== Caenorhabditis elegans Xaa-Pro aminopeptidase app-1 (app-1) [O44750] ==

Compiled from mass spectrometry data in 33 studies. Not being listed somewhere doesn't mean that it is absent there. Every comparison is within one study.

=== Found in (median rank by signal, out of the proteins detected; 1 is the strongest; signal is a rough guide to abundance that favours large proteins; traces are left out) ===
embryo  #270 of 1900 (1 study)
young adult  #540 of 4900 (3 studies, 540 to 690)
dauer larva  #480 of 3100 (1 study)
larva  #520 of 3300 (1 study)
whole body (Caenorhabditis elegans with Salmonella enterica)  #160 of 320 (1 study)
whole animal  #790 of 4700 (4 studies, 210 to 1000)
L4 larva  #730 of 3800 (2 studies, 680 to 780)
whole body  #860 of 4700 (11 studies, middle half 360 to 1100)
gravid adult  #760 of 3400 (1 study)
gonad  #670 of 2500 (1 study)
whole organism  #880 of 4100 (6 studies, 540 to 1100)
intestine  #760 of 2100 (1 study)
whole worm  #710 of 1400 (1 study)
adult worm  #960 of 2100 (1 study)

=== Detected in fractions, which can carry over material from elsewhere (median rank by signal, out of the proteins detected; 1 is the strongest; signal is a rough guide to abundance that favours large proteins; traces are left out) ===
whole-animal lysate, soluble fraction  #460 of 4000 (1 study)
whole animal, insoluble fraction  #480 of 3900 (1 study)

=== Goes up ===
insoluble fraction of lysate from non-synchronized hsp-17 deletion Caenorhabditis elegans heated at 37 °C | added Sip1 vs no added chaperone | 9.8x (n=4)
whole adult C. elegans worms | day 5 vs day 1 of adulthood, wild type | 1.7x (n=4)

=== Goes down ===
insoluble protein aggregates from Caenorhabditis elegans | day 6 vs day 0, wild type | 1.7x (n=3)

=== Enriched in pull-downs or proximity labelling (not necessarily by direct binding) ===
antiserum co-immunoprecipitations from lysate of mixed-stage Caenorhabditis elegans worms | Sip1 pull-down vs pre-immune serum control, at 37 °C | quantified only in Sip1 37 °C (n=3)
antiserum co-immunoprecipitations from lysate of mixed-stage Caenorhabditis elegans worms | Hsp16.2 pull-down vs pre-immune serum control, at 37 °C | quantified only in Hsp16.2 37 °C (n=3)